# Bos taurus DUT, dUTPase domain-containing protein

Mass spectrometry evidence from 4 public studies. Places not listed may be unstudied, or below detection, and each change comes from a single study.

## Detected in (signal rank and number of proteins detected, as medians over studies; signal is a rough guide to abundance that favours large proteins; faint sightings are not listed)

• MDBK cells: #1200 of 3100 (1 study)
• MDBK cells (Bos taurus with Caprine alphaherpesvirus 1): #1200 of 3100 (1 study)
• myoblasts: #1600 of 4800 (1 study)
• corpus luteum: #1200 of 1700 (1 study)

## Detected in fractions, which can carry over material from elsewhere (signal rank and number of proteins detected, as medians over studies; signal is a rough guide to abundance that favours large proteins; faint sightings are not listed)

• heart, mitochondria: #950 of 3500 (1 study)

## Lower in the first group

• conventional differentiation medium vs undifferentiated myoblasts in myoblast medium [primary bovine myoblast lines derived from skeletal muscle and expanded in culture]: 2.1× (n=2)